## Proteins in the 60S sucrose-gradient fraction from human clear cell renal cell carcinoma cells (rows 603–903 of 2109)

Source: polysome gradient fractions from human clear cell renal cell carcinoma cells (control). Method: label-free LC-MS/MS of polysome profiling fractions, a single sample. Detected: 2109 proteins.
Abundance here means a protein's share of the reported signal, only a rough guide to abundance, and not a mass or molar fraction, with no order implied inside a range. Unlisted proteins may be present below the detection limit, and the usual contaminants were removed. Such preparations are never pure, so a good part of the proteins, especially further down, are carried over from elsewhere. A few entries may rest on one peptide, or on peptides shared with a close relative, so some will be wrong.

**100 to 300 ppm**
  CDKN2AIP, CDKN2A-interacting protein [Q9NXV6] — annotated in: nucleus and nucleoplasm
  MTPAP, Poly(A) RNA polymerase, mitochondrial [Q9NVV4] — annotated in: cytoplasm and mitochondrion
  PFN1, Profilin-1 [P07737] — annotated in: cytoplasm and cytoskeleton
  PHGDH, D-3-phosphoglycerate dehydrogenase [O43175]
  SAMM50, Sorting and assembly machinery component 50 homolog [Q9Y512] — annotated in: mitochondrion and cytoplasm
  SLC25A11, Mitochondrial 2-oxoglutarate/malate carrier protein [Q02978] — annotated in: mitochondrion
  SLC25A6, ADP/ATP translocase 3 [P12236] — annotated in: mitochondrion and membrane
  YWHAG, 14-3-3 protein gamma [P61981] — annotated in: cytoplasm and cytosol

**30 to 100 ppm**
  ABCE1, ATP-binding cassette sub-family E member 1 [P61221] — annotated in: cytoplasm and mitochondrion
  ACACA, Acetyl-CoA carboxylase 1 [Q13085] — annotated in: cytoplasm and cytosol
  ACLY, ATP-citrate synthase [P53396] — annotated in: cytoplasm and cytosol
  ACTL6A, Actin-like protein 6A [O96019] — annotated in: nucleus
  ADRM1, Proteasomal ubiquitin receptor ADRM1 [Q16186] — annotated in: cytoplasm and nucleus
  AGO2, Protein argonaute-2 [Q9UKV8] — annotated in: cytoplasm and p-body
  AHCY, Adenosylhomocysteinase [P23526] — annotated in: cytoplasm and melanosome
  AHSA1, Activator of 90 kDa heat shock protein ATPase homolog 1 [O95433] — annotated in: cytoplasm and cytosol
  AIFM1, Apoptosis-inducing factor 1, mitochondrial [O95831] — annotated in: mitochondrion and cytoplasm
  ALYREF, THO complex subunit 4 [Q86V81] — annotated in: nucleus and cytoplasm
  ANAPC5, Anaphase-promoting complex subunit 5 [Q9UJX4] — annotated in: nucleus and cytoplasm
  ANKRD28, Serine/threonine-protein phosphatase 6 regulatory ankyrin repeat subunit A [O15084] — annotated in: nucleus and nucleoplasm
  ANXA11, Annexin A11 [P50995] — annotated in: cytoplasm and melanosome
  AP2A1, AP-2 complex subunit alpha-1 [O95782] — annotated in: cell membrane and membrane
  AP2B1, AP-2 complex subunit beta [P63010] — annotated in: cell membrane and membrane
  AP2M1, AP-2 complex subunit mu [Q96CW1] — annotated in: cell membrane and membrane
  AP3B1, AP-3 complex subunit beta-1 [O00203] — annotated in: cytoplasmic vesicle and clathrin-coated vesicle membrane
  AP3D1, AP-3 complex subunit delta-1 [O14617] — annotated in: cytoplasm and Golgi
  ARGLU1, Arginine and glutamate-rich protein 1 [Q9NWB6] — annotated in: nucleus and chromosome
  ARHGEF2, Rho guanine nucleotide exchange factor 2 [Q92974] — annotated in: cytoplasm and cytoskeleton
  ARL6IP5, PRA1 family protein 3 [O75915] — annotated in: endoplasmic reticulum and cell membrane
  ARPC1B, Actin-related protein 2/3 complex subunit 1B [O15143] — annotated in: cytoplasm and cytoskeleton
  ARPC4, Actin-related protein 2/3 complex subunit 4 [P59998] — annotated in: cytoplasm and cytoskeleton
  ASCC3, Activating signal cointegrator 1 complex subunit 3 [Q8N3C0] — annotated in: nucleus and cytoplasm
  ASPH, Aspartyl/asparaginyl beta-hydroxylase [Q12797] — annotated in: endoplasmic reticulum and sarcoplasmic reticulum membrane
  ASS1, Argininosuccinate synthase [P00966] — annotated in: cytoplasm and cytosol
  ATAD3B, ATPase family AAA domain-containing protein 3B [Q5T9A4] — annotated in: mitochondrion
  ATP5IF1, ATPase inhibitor, mitochondrial [Q9UII2] — annotated in: mitochondrion
  ATP6V1B2, V-type proton ATPase subunit B, brain isoform [P21281] — annotated in: apical cell membrane and melanosome
  ATP6V1E1, V-type proton ATPase subunit E 1 [P36543] — annotated in: apical cell membrane and cytoplasmic vesicle
  BCAP31, B-cell receptor-associated protein 31 [P51572] — annotated in: endoplasmic reticulum
  BIRC6, Dual E2 ubiquitin-conjugating enzyme/E3 ubiquitin-protein ligase BIRC6 [Q9NR09] — annotated in: Golgi and endosome
  BLMH, Bleomycin hydrolase [Q13867] — annotated in: cytoplasm and cytoplasmic granule
  BZW1, eIF5-mimic protein 2 [Q7L1Q6]
  C11orf98, Uncharacterized protein C11orf98 [E9PRG8]
  C1QBP, Complement component 1 Q subcomponent-binding protein, mitochondrial [Q07021] — annotated in: mitochondrion and nucleus
  C9orf85, Uncharacterized protein C9orf85 [Q96MD7]
  CAP1, Adenylyl cyclase-associated protein 1 [Q01518] — annotated in: cell membrane
  CAPN1, Calpain-1 catalytic subunit [P07384] — annotated in: cytoplasm and cell membrane
  CAPZB, F-actin-capping protein subunit beta [P47756] — annotated in: cytoplasm and cytoskeleton
  CEBPZ, CCAAT/enhancer-binding protein zeta [Q03701] — annotated in: nucleus
  CEP78, Centrosomal protein of 78 kDa [Q5JTW2] — annotated in: cytoplasm and cytoskeleton
  CHD4, Chromodomain-helicase-DNA-binding protein 4 [Q14839] — annotated in: nucleus and cytoplasm
  CHLSN, Protein cholesin [Q9BRJ6] — annotated in: secreted
  CKAP4, Cytoskeleton-associated protein 4 [Q07065] — annotated in: endoplasmic reticulum and cell membrane
  CLASP2, CLIP-associating protein 2 [O75122] — annotated in: cytoplasm and cytoskeleton
  COPE, Coatomer subunit epsilon [O14579] — annotated in: cytoplasm and Golgi
  COX4I1, Cytochrome c oxidase subunit 4 isoform 1, mitochondrial [P13073] — annotated in: mitochondrion
  COX7A2L, Cytochrome c oxidase subunit 7A2-like, mitochondrial [O14548] — annotated in: mitochondrion
  CS, Citrate synthase, mitochondrial [O75390] — annotated in: mitochondrion
  CSNK1A1, Casein kinase I isoform alpha [P48729] — annotated in: cytoplasm and cytoskeleton
  CTNND1, Catenin delta-1 [O60716] — annotated in: cell junction and adherens junction
  CTSD, Cathepsin D [P07339] — annotated in: lysosome and melanosome
  CUL3, Cullin-3 [Q13618] — annotated in: nucleus and Golgi
  CYC1, Cytochrome c1, heme protein, mitochondrial [P08574] — annotated in: mitochondrion
  DAD1, Dolichyl-diphosphooligosaccharide--protein glycosyltransferase subunit DAD1 [P61803] — annotated in: endoplasmic reticulum
  DBT, Lipoamide acyltransferase component of branched-chain alpha-keto acid dehydrogenase complex, mitochondrial [P11182] — annotated in: mitochondrion
  DCTN1, Dynactin subunit 1 [Q14203] — annotated in: cytoplasm and cytoskeleton
  DDX18, ATP-dependent RNA helicase DDX18 [Q9NVP1] — annotated in: nucleus and nucleolus
  DDX46, Probable ATP-dependent RNA helicase DDX46 [Q7L014] — annotated in: nucleus and cajal body
  DHCR24, Delta(24)-sterol reductase [Q15392] — annotated in: endoplasmic reticulum and Golgi
  DHX15, ATP-dependent RNA helicase DHX15 [O43143] — annotated in: nucleus and nucleolus
  DLD, Dihydrolipoyl dehydrogenase, mitochondrial [P09622] — annotated in: mitochondrion and nucleus
  DMBT1, Scavenger receptor cysteine-rich domain-containing protein DMBT1 [Q9UGM3] — annotated in: secreted
  DNAJA3, DnaJ homolog subfamily A member 3, mitochondrial [Q96EY1] — annotated in: mitochondrion and cytoplasm
  DNAJC21, DnaJ homolog subfamily C member 21 [Q5F1R6] — annotated in: cytoplasm and nucleus
  DPM1, Dolichol-phosphate mannosyltransferase subunit 1 [O60762] — annotated in: endoplasmic reticulum
  ECHS1, Enoyl-CoA hydratase, mitochondrial [P30084] — annotated in: mitochondrion
  ECT2, Protein ECT2 [Q9H8V3] — annotated in: nucleus and cytoplasm
  EDF1, Endothelial differentiation-related factor 1 [O60869] — annotated in: cytoplasm and nucleus
  EEF1A2, Elongation factor 1-alpha 2 [Q05639] — annotated in: endoplasmic reticulum
  EFHD1, EF-hand domain-containing protein D1 [Q9BUP0] — annotated in: mitochondrion
  EHD1, EH domain-containing protein 1 [Q9H4M9] — annotated in: recycling endosome membrane and early endosome membrane
  EIF1AX, Eukaryotic translation initiation factor 1A, X-chromosomal [P47813] — annotated in: cytoplasm
  EIF2A, Eukaryotic translation initiation factor 2A [Q9BY44]
  EIF2AK2, Interferon-induced, double-stranded RNA-activated protein kinase [P19525] — annotated in: cytoplasm and nucleus
  EIF4A3, Eukaryotic initiation factor 4A-III [P38919] — annotated in: nucleus and cytoplasm
  EMC1, ER membrane protein complex subunit 1 [Q8N766] — annotated in: endoplasmic reticulum
  EMC2, ER membrane protein complex subunit 2 [Q15006] — annotated in: endoplasmic reticulum
  EPHX1, Epoxide hydrolase 1 [P07099] — annotated in: microsome membrane and endoplasmic reticulum
  ESYT1, Extended synaptotagmin-1 [Q9BSJ8] — annotated in: endoplasmic reticulum and cell membrane
  EXOSC10, Exosome complex component 10 [Q01780] — annotated in: cytoplasm and nucleus
  FABP5, Fatty acid-binding protein 5 [Q01469] — annotated in: cytoplasm and nucleus
  FAM91A1, Protein FAM91A1 [Q658Y4] — annotated in: Golgi and cytoplasmic vesicle
  FBXO45, F-box/SPRY domain-containing protein 1 [P0C2W1] — annotated in: secreted and postsynaptic cell membrane
  GART, Trifunctional purine biosynthetic protein adenosine-3 [P22102]
  GEMIN2, Gem-associated protein 2 [O14893] — annotated in: nucleus and gem
  GGH, Gamma-glutamyl hydrolase [Q92820] — annotated in: secreted and extracellular space
  GNL2, Nucleolar GTP-binding protein 2 [Q13823] — annotated in: nucleus and nucleolus
  GOT2, Aspartate aminotransferase, mitochondrial [P00505] — annotated in: mitochondrion and cell membrane
  GSDMA, Gasdermin-A [Q96QA5] — annotated in: cytoplasm and perinuclear region
  GYS1, Glycogen [starch] synthase, muscle [P13807]
  H1-5, Histone H1.5 [P16401] — annotated in: nucleus and chromosome
  HACD2, Very-long-chain (3R)-3-hydroxyacyl-CoA dehydratase 2 [Q6Y1H2] — annotated in: endoplasmic reticulum
  HADHA, Trifunctional enzyme subunit alpha, mitochondrial [P40939] — annotated in: mitochondrion
  HDAC2, Histone deacetylase 2 [Q92769] — annotated in: nucleus and cytoplasm
  HELLS, Lymphoid-specific helicase [Q9NRZ9] — annotated in: nucleus
  HLA-A, HLA class I histocompatibility antigen, A alpha chain [P04439] — annotated in: cell membrane and endoplasmic reticulum
  HMGB1, High mobility group protein B1 [P09429] — annotated in: nucleus and chromosome
  HNRNPA3, Heterogeneous nuclear ribonucleoprotein A3 [P51991] — annotated in: nucleus
  HP1BP3, Heterochromatin protein 1-binding protein 3 [Q5SSJ5] — annotated in: nucleus and chromosome
  HSD17B12, Very-long-chain 3-oxoacyl-CoA reductase [Q53GQ0] — annotated in: endoplasmic reticulum
  HSPH1, Heat shock protein 105 kDa [Q92598] — annotated in: cytoplasm
  IDH1, Isocitrate dehydrogenase [NADP] cytoplasmic [O75874] — annotated in: cytoplasm and cytosol
  IFITM3, Interferon-induced transmembrane protein 3 [Q01628] — annotated in: cell membrane and late endosome membrane
  IFRD1, Interferon-related developmental regulator 1 [O00458]
  IFRD2, Interferon-related developmental regulator 2 [Q12894]
  ILVBL, 2-hydroxyacyl-CoA lyase 2 [A1L0T0] — annotated in: endoplasmic reticulum
  IPO7, Importin-7 [O95373] — annotated in: cytoplasm and nucleus
  ITGB4, Integrin beta-4 [P16144] — annotated in: cell membrane and cell junction
  KPNA2, Importin subunit alpha-1 [P52292] — annotated in: cytoplasm and nucleus
  LAS1L, Ribosomal biogenesis protein LAS1L [Q9Y4W2] — annotated in: nucleus and nucleolus
  LBR, Delta(14)-sterol reductase LBR [Q14739] — annotated in: nucleus and endoplasmic reticulum
  LEO1, RNA polymerase-associated protein LEO1 [Q8WVC0] — annotated in: nucleus
  LGALS3, Galectin-3 [P17931] — annotated in: cytoplasm and nucleus
  LLPH, Protein LLP homolog [Q9BRT6] — annotated in: nucleus and nucleolus
  LMAN1, Protein ERGIC-53 [P49257] — annotated in: endoplasmic reticulum and Golgi
  LTN1, E3 ubiquitin-protein ligase listerin [O94822] — annotated in: cytoplasm and cytosol
  MAP7, Ensconsin [Q14244] — annotated in: cytoplasm and perinuclear region
  MBOAT7, Membrane-bound acylglycerophosphatidylinositol O-acyltransferase MBOAT7 [Q96N66] — annotated in: endoplasmic reticulum
  MCM4, DNA replication licensing factor MCM4 [P33991] — annotated in: nucleus and chromosome
  MCM5, DNA replication licensing factor MCM5 [P33992] — annotated in: nucleus and chromosome
  MCM6, DNA replication licensing factor MCM6 [Q14566] — annotated in: nucleus and chromosome
  MDH1, Malate dehydrogenase, cytoplasmic [P40925] — annotated in: cytoplasm and cytosol
  ME1, NADP-dependent malic enzyme [P48163] — annotated in: cytoplasm
  MED23, Mediator of RNA polymerase II transcription subunit 23 [Q9ULK4] — annotated in: nucleus
  MKI67, Proliferation marker protein Ki-67 [P46013] — annotated in: chromosome and nucleus
  MMS19, MMS19 nucleotide excision repair protein homolog [Q96T76] — annotated in: nucleus and cytoplasm
  MRPL18, Large ribosomal subunit protein uL18m [Q9H0U6] — annotated in: mitochondrion
  MRPL32, Large ribosomal subunit protein bL32m [Q9BYC8] — annotated in: mitochondrion
  MRPL34, Large ribosomal subunit protein bL34m [Q9BQ48] — annotated in: mitochondrion
  MRPL51, Large ribosomal subunit protein mL51 [Q4U2R6] — annotated in: mitochondrion
  MRPL55, Large ribosomal subunit protein mL55 [Q7Z7F7] — annotated in: mitochondrion
  MRPL57, Large ribosomal subunit protein mL63 [Q9BQC6] — annotated in: mitochondrion
  MRPS10, Small ribosomal subunit protein uS10m [P82664] — annotated in: mitochondrion
  MRPS11, Small ribosomal subunit protein uS11m [P82912] — annotated in: mitochondrion
  MRPS12, Small ribosomal subunit protein uS12m [O15235] — annotated in: mitochondrion
  MRPS17, Small ribosomal subunit protein uS17m [Q9Y2R5] — annotated in: mitochondrion
  MRPS18C, Small ribosomal subunit protein bS18m [Q9Y3D5] — annotated in: mitochondrion
  MRPS24, Small ribosomal subunit protein uS3m [Q96EL2] — annotated in: mitochondrion
  MRPS33, Small ribosomal subunit protein mS33 [Q9Y291] — annotated in: mitochondrion
  MSTO1, Protein misato homolog 1 [Q9BUK6] — annotated in: mitochondrion and cytoplasm
  MT-ATP6, ATP synthase F(0) complex subunit a [P00846] — annotated in: mitochondrion
  MT-ND4, NADH-ubiquinone oxidoreductase chain 4 [P03905] — annotated in: mitochondrion
  MTOR, Serine/threonine-protein kinase mTOR [P42345] — annotated in: lysosome and endoplasmic reticulum
  MYO5A, Unconventional myosin-Va [Q9Y4I1]
  NAT10, RNA cytidine acetyltransferase [Q9H0A0] — annotated in: nucleus and nucleolus
  NCAPH, Condensin complex subunit 2 [Q15003] — annotated in: nucleus and cytoplasm
  NDUFA13, NADH dehydrogenase [ubiquinone] 1 alpha subcomplex subunit 13 [Q9P0J0] — annotated in: mitochondrion and nucleus
  NDUFA6, NADH dehydrogenase [ubiquinone] 1 alpha subcomplex subunit 6 [P56556] — annotated in: mitochondrion
  NDUFB3, NADH dehydrogenase [ubiquinone] 1 beta subcomplex subunit 3 [O43676] — annotated in: mitochondrion
  NDUFB4, NADH dehydrogenase [ubiquinone] 1 beta subcomplex subunit 4 [O95168] — annotated in: mitochondrion
  NDUFB6, NADH dehydrogenase [ubiquinone] 1 beta subcomplex subunit 6 [O95139] — annotated in: mitochondrion
  NDUFB7, NADH dehydrogenase [ubiquinone] 1 beta subcomplex subunit 7 [P17568] — annotated in: mitochondrion
  NDUFB9, NADH dehydrogenase [ubiquinone] 1 beta subcomplex subunit 9 [Q9Y6M9] — annotated in: mitochondrion
  NDUFC2, NADH dehydrogenase [ubiquinone] 1 subunit C2 [O95298] — annotated in: mitochondrion
  NDUFS4, NADH dehydrogenase [ubiquinone] iron-sulfur protein 4, mitochondrial [O43181] — annotated in: mitochondrion
  NDUFS5, NADH dehydrogenase [ubiquinone] iron-sulfur protein 5 [O43920] — annotated in: mitochondrion
  NDUFS8, NADH dehydrogenase [ubiquinone] iron-sulfur protein 8, mitochondrial [O00217] — annotated in: mitochondrion
  NIPSNAP1, Protein NipSnap homolog 1 [Q9BPW8] — annotated in: mitochondrion
  NIT2, Omega-amidase NIT2 [Q9NQR4] — annotated in: cytoplasm
  NKAP, NF-kappa-B-activating protein [Q8N5F7] — annotated in: nucleus
  NME2, Nucleoside diphosphate kinase B [P22392] — annotated in: cytoplasm and cell projection
  NOC2L, Nucleolar complex protein 2 homolog [Q9Y3T9] — annotated in: nucleus and nucleoplasm
  NOP58, Nucleolar protein 58 [Q9Y2X3] — annotated in: nucleus and nucleolus
  NPEPPS, Puromycin-sensitive aminopeptidase [P55786] — annotated in: cytoplasm and cytosol
  NPM3, Nucleoplasmin-3 [O75607] — annotated in: nucleus and nucleolus
  NUP133, Nuclear pore complex protein Nup133 [Q8WUM0] — annotated in: nucleus and nuclear pore complex
  NUP205, Nuclear pore complex protein Nup205 [Q92621] — annotated in: nucleus and nuclear pore complex
  NUP98, Nuclear pore complex protein Nup98-Nup96 [P52948] — annotated in: nucleus and nuclear pore complex
  OXA1L, Mitochondrial inner membrane protein OXA1L [Q15070] — annotated in: mitochondrion
  P4HA1, Prolyl 4-hydroxylase subunit alpha-1 [P13674] — annotated in: endoplasmic reticulum
  PARK7, Parkinson disease protein 7 [Q99497] — annotated in: cell membrane and cytoplasm
  PCBP2, Poly(rC)-binding protein 2 [Q15366] — annotated in: nucleus and cytoplasm
  PCID2, PCI domain-containing protein 2 [Q5JVF3] — annotated in: cytoplasm and nucleus
  PDCD4, Programmed cell death protein 4 [Q53EL6] — annotated in: nucleus and cytoplasm
  PDHB, Pyruvate dehydrogenase E1 component subunit beta, mitochondrial [P11177] — annotated in: mitochondrion
  PDIA3, Protein disulfide-isomerase A3 [P30101] — annotated in: endoplasmic reticulum and melanosome
  PELP1, Proline-, glutamic acid- and leucine-rich protein 1 [Q8IZL8] — annotated in: nucleus and nucleolus
  PFKM, ATP-dependent 6-phosphofructokinase, muscle type [P08237] — annotated in: cytoplasm
  PFKP, ATP-dependent 6-phosphofructokinase, platelet type [Q01813] — annotated in: cytoplasm
  PGAM1, Phosphoglycerate mutase 1 [P18669]
  PGK1, Phosphoglycerate kinase 1 [P00558] — annotated in: cytoplasm and cytosol
  PHF3, PHD finger protein 3 [Q92576]
  PHF5A, PHD finger-like domain-containing protein 5A [Q7RTV0] — annotated in: nucleus
  PKP1, Plakophilin-1 [Q13835] — annotated in: cell junction and desmosome
  PNN, Pinin [Q9H307] — annotated in: nucleus and cell junction
  POF1B, Protein POF1B [Q8WVV4] — annotated in: cell junction and tight junction
  POLR2A, DNA-directed RNA polymerase II subunit RPB1 [P24928] — annotated in: nucleus and cytoplasm
  POLR2B, DNA-directed RNA polymerase II subunit RPB2 [P30876] — annotated in: nucleus
  POP1, Ribonucleases P/MRP protein subunit POP1 [Q99575] — annotated in: nucleus and nucleolus
  PPIB, Peptidyl-prolyl cis-trans isomerase B [P23284] — annotated in: virion and endoplasmic reticulum
  PRKAR2A, cAMP-dependent protein kinase type II-alpha regulatory subunit [P13861] — annotated in: cytoplasm and cell membrane
  PRPF40A, Pre-mRNA-processing factor 40 homolog A [O75400] — annotated in: nucleus
  PRRC2C, Protein PRRC2C [Q9Y520] — annotated in: cytoplasm and stress granule
  PSMA2, Proteasome subunit alpha type-2 [P25787] — annotated in: cytoplasm and nucleus
  PSMA5, Proteasome subunit alpha type-5 [P28066] — annotated in: cytoplasm and nucleus
  PSMB2, Proteasome subunit beta type-2 [P49721] — annotated in: cytoplasm and nucleus
  PSMB3, Proteasome subunit beta type-3 [P49720] — annotated in: cytoplasm and nucleus
  PSMB8, Proteasome subunit beta type-8 [P28062] — annotated in: cytoplasm and nucleus
  PSMD14, 26S proteasome non-ATPase regulatory subunit 14 [O00487]
  PSMD4, 26S proteasome non-ATPase regulatory subunit 4 [P55036]
  PSMD5, 26S proteasome non-ATPase regulatory subunit 5 [Q16401]
  PTBP1, Polypyrimidine tract-binding protein 1 [P26599] — annotated in: nucleus
  PTDSS1, Phosphatidylserine synthase 1 [P48651] — annotated in: endoplasmic reticulum
  PTMA, Prothymosin alpha [P06454] — annotated in: nucleus
  RAE1, mRNA export factor RAE1 [P78406] — annotated in: cytoplasm and nucleus
  RALY, RNA-binding protein Raly [Q9UKM9] — annotated in: nucleus
  RBBP4, Histone-binding protein RBBP4 [Q09028] — annotated in: nucleus and chromosome
  RBM25, RNA-binding protein 25 [P49756] — annotated in: nucleus and cytoplasm
  RBM28, RNA-binding protein 28 [Q9NW13] — annotated in: nucleus and nucleolus
  RBM4, RNA-binding protein 4 [Q9BWF3] — annotated in: nucleus and nucleolus
  RBM8A, RNA-binding protein 8A [Q9Y5S9] — annotated in: nucleus and cytoplasm
  RFC1, Replication factor C subunit 1 [P35251] — annotated in: nucleus
  RFC2, Replication factor C subunit 2 [P35250] — annotated in: nucleus
  RFC3, Replication factor C subunit 3 [P40938] — annotated in: nucleus
  RFC5, Replication factor C subunit 5 [P40937] — annotated in: nucleus
  RIF1, Telomere-associated protein RIF1 [Q5UIP0] — annotated in: nucleus and chromosome
  RIOK2, Serine/threonine-protein kinase RIO2 [Q9BVS4] — annotated in: cytoplasm
  RPS27L, Ribosomal protein eS27-like [Q71UM5]
  RPS6KA1, Ribosomal protein S6 kinase alpha-1 [Q15418] — annotated in: nucleus and cytoplasm
  RRBP1, Ribosome-binding protein 1 [Q9P2E9] — annotated in: endoplasmic reticulum
  SEC13, Protein SEC13 homolog [P55735] — annotated in: cytoplasmic vesicle and copii-coated vesicle membrane
  SEC22B, Vesicle-trafficking protein SEC22b [O75396] — annotated in: endoplasmic reticulum and Golgi
  SENP3, Sentrin-specific protease 3 [Q9H4L4] — annotated in: nucleus and nucleolus
  SET, Protein SET [Q01105] — annotated in: cytoplasm and cytosol
  SF3A1, Splicing factor 3A subunit 1 [Q15459] — annotated in: nucleus
  SF3A3, Splicing factor 3A subunit 3 [Q12874] — annotated in: nucleus
  SF3B2, Splicing factor 3B subunit 2 [Q13435] — annotated in: nucleus
  SFXN1, Sideroflexin-1 [Q9H9B4] — annotated in: mitochondrion
  SLC16A1, Monocarboxylate transporter 1 [P53985] — annotated in: cell membrane and basolateral cell membrane
  SLC25A22, Mitochondrial glutamate carrier 1 [Q9H936] — annotated in: mitochondrion
  SMARCA4, SWI/SNF-related matrix-associated actin-dependent regulator of chromatin subfamily A member 4 [P51532] — annotated in: nucleus
  SMARCA5, SWI/SNF-related matrix-associated actin-dependent regulator of chromatin subfamily A member 5 [O60264] — annotated in: nucleus and chromosome
  SMARCC1, SWI/SNF complex subunit SMARCC1 [Q92922] — annotated in: nucleus and cytoplasm
  SMARCC2, SWI/SNF complex subunit SMARCC2 [Q8TAQ2] — annotated in: nucleus
  SMC1A, Structural maintenance of chromosomes protein 1A [Q14683] — annotated in: nucleus and chromosome
  SMC3, Structural maintenance of chromosomes protein 3 [Q9UQE7] — annotated in: nucleus and chromosome
  SMN1, Survival motor neuron protein [Q16637] — annotated in: nucleus and gem
  SNRPA, U1 small nuclear ribonucleoprotein A [P09012] — annotated in: nucleus
  SNRPA1, U2 small nuclear ribonucleoprotein A' [P09661] — annotated in: nucleus
  SPTAN1, Spectrin alpha chain, non-erythrocytic 1 [Q13813] — annotated in: cytoplasm and cytoskeleton
  SPTBN1, Spectrin beta chain, non-erythrocytic 1 [Q01082] — annotated in: cytoplasm and cytoskeleton
  SPTLC1, Serine palmitoyltransferase 1 [O15269] — annotated in: endoplasmic reticulum
  SRP68, Signal recognition particle subunit SRP68 [Q9UHB9] — annotated in: cytoplasm and nucleus
  SRP72, Signal recognition particle subunit SRP72 [O76094] — annotated in: cytoplasm and endoplasmic reticulum
  SRPK2, SRSF protein kinase 2 [P78362] — annotated in: cytoplasm and nucleus
  SRRT, Serrate RNA effector molecule homolog [Q9BXP5] — annotated in: nucleus and nucleoplasm
  SRSF11, Serine/arginine-rich splicing factor 11 [Q05519] — annotated in: nucleus
  SRSF5, Serine/arginine-rich splicing factor 5 [Q13243] — annotated in: nucleus
  STBD1, Starch-binding domain-containing protein 1 [O95210] — annotated in: preautophagosomal structure membrane and endoplasmic reticulum
  STRAP, Serine-threonine kinase receptor-associated protein [Q9Y3F4] — annotated in: cytoplasm and nucleus
  STT3A, Dolichyl-diphosphooligosaccharide--protein glycosyltransferase subunit STT3A [P46977] — annotated in: endoplasmic reticulum
  SUPT16H, FACT complex subunit SPT16 [Q9Y5B9] — annotated in: nucleus and chromosome
  SURF4, Surfeit locus protein 4 [O15260] — annotated in: endoplasmic reticulum and Golgi
  TEX10, Testis-expressed protein 10 [Q9NXF1] — annotated in: nucleus and nucleoplasm
  THRAP3, Thyroid hormone receptor-associated protein 3 [Q9Y2W1] — annotated in: nucleus and nucleoplasm
  TIMELESS, Protein timeless homolog [Q9UNS1] — annotated in: nucleus and chromosome
  TM4SF1, Transmembrane 4 L6 family member 1 [P30408] — annotated in: membrane
  TMED10, Transmembrane emp24 domain-containing protein 10 [P49755] — annotated in: endoplasmic reticulum and Golgi
  TOP1, DNA topoisomerase 1 [P11387] — annotated in: nucleus and nucleolus
  TRIM28, Transcription intermediary factor 1-beta [Q13263] — annotated in: nucleus
  TRMT10C, tRNA methyltransferase 10 homolog C [Q7L0Y3] — annotated in: mitochondrion
  TRMT1L, tRNA (guanine(27)-N(2))-dimethyltransferase [Q7Z2T5] — annotated in: nucleus and nucleolus
  TRMT6, tRNA (adenine(58)-N(1))-methyltransferase non-catalytic subunit TRM6 [Q9UJA5] — annotated in: nucleus
  TSPO, Translocator protein [P30536] — annotated in: mitochondrion
  TSSC4, U5 small nuclear ribonucleoprotein TSSC4 [Q9Y5U2] — annotated in: nucleus and cytoplasm
  TUBB3, Tubulin beta-3 chain [Q13509] — annotated in: cytoplasm and cytoskeleton
  TUBB6, Tubulin beta-6 chain [Q9BUF5] — annotated in: cytoplasm and cytoskeleton
  UBA1, Ubiquitin-like modifier-activating enzyme 1 [P22314] — annotated in: cytoplasm and mitochondrion
  UBA52, Ubiquitin-ribosomal protein eL40 fusion protein [P62987] — annotated in: cytoplasm and nucleus
  UGDH, UDP-glucose 6-dehydrogenase [O60701]
  UNC45A, Protein unc-45 homolog A [Q9H3U1] — annotated in: cytoplasm and perinuclear region
  UPF1, Regulator of nonsense transcripts 1 [Q92900] — annotated in: cytoplasm and p-body
  UQCR10, Cytochrome b-c1 complex subunit 9 [Q9UDW1] — annotated in: mitochondrion
  UQCRFS1, Cytochrome b-c1 complex subunit Rieske, mitochondrial [P47985] — annotated in: mitochondrion
  USP10, Ubiquitin carboxyl-terminal hydrolase 10 [Q14694] — annotated in: cytoplasm and nucleus
  VAPB, Vesicle-associated membrane protein-associated protein B/C [O95292] — annotated in: endoplasmic reticulum
  VARS1, Valine--tRNA ligase [P26640]
  VDAC3, Non-selective voltage-gated ion channel VDAC3 [Q9Y277] — annotated in: mitochondrion and membrane
  WDR1, WD repeat-containing protein 1 [O75083] — annotated in: cytoplasm and cytoskeleton
  WDR18, WD repeat-containing protein 18 [Q9BV38] — annotated in: nucleus and nucleolus
  WDR33, pre-mRNA 3' end processing protein WDR33 [Q9C0J8] — annotated in: nucleus
  XPO6, Exportin-6 [Q96QU8] — annotated in: nucleus and cytoplasm
  XPO7, Exportin-7 [Q9UIA9] — annotated in: cytoplasm and nucleus
  YBX3, Y-box-binding protein 3 [P16989] — annotated in: cytoplasm and nucleus
  YTHDF2, YTH domain-containing family protein 2 [Q9Y5A9] — annotated in: cytoplasm and cytosol
  YWHAB, 14-3-3 protein beta/alpha [P31946] — annotated in: cytoplasm and melanosome
  YWHAH, 14-3-3 protein eta [Q04917]
  ZC3HAV1, Zinc finger CCCH-type antiviral protein 1 [Q7Z2W4] — annotated in: cytoplasm and nucleus
  ZFR, Zinc finger RNA-binding protein [Q96KR1] — annotated in: nucleus and cytoplasm
  ZNF326, DBIRD complex subunit ZNF326 [Q5BKZ1] — annotated in: nucleus
  ZNF638, Zinc finger protein 638 [Q14966] — annotated in: nucleus